## scpl-4 (Mitochondrial import inner membrane translocase subunit TIM50) in Caenorhabditis elegans

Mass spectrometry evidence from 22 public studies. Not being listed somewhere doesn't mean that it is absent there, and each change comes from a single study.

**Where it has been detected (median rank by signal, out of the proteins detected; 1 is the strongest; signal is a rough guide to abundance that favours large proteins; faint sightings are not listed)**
  gonad; #720 of 2500 (1 study)
  whole animal; #1100 of 5500 (2 studies, 890 to 1400)
  young adult; #1100 of 4900 (3 studies, 520 to 1600)
  L4 larva; #1300 of 6000 (1 study)
  larva; #1100 of 3300 (1 study)
  gravid adult; #1200 of 3400 (1 study)
  whole organism; #1400 of 4100 (6 studies, 680 to 2000)
  whole body; #1900 of 5200 (6 studies, 1300 to 2300)
  intestine; #1300 of 2100 (1 study)
  dauer larva; #1900 of 3100 (1 study)

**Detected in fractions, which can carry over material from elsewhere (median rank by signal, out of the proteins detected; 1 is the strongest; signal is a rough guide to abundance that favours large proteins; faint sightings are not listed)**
  whole animal, polysomes; #310 of 2900 (1 study)
  L4 larva, mitochondria; #1100 of 5900 (1 study)

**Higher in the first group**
  whole daf-2(e1370) mutant Caenorhabditis elegans larvae | L3 larvae (exiting dauer) vs dauer larvae | 4.9-fold (n=3)

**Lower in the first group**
  whole L1 larvae of Caenorhabditis elegans (wild type N2) | UV-B (60 mJ/cm2, 6 h) vs mock treatment | 2.2-fold (n=5)
  whole L1 larvae of Caenorhabditis elegans lin-52(n771) mutants | UV-B (60 mJ/cm2, 6 h) vs mock treatment | 1.9-fold (n=5)
  insoluble protein aggregates from Caenorhabditis elegans | day 6 vs day 0, wild type | 2.6-fold (n=3)
  whole adult C. elegans worms | day 15 vs day 1 of adulthood, wild type | 2-fold (n=4)

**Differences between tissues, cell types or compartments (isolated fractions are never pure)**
  Caenorhabditis elegans | gonad vs intestine, single-worm tissue | 3.3-fold higher (n=6)
  Caenorhabditis elegans | gonad vs intestine | 3.4-fold higher (n=3)